Title: Sus scrofa FNDC3B (Fibronectin type III domain containing 3B)

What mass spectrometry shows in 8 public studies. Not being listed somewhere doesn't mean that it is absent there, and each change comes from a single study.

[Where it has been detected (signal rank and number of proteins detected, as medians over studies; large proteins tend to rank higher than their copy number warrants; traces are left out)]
  granulosa cells	#320 of 3100 (1 study)
  IPEC-J2 cells	#1300 of 2000 (1 study)
  anterior pituitary cells	#2500 of 6400 (1 study)
  liver	#2500 of 5600 (1 study)
  pancreas	#4000 of 6500 (2 studies, 3900 to 4200)
  pituitary gland	#4300 of 6400 (1 study)
  pancreatic ductal organoids	#5700 of 8300 (1 study)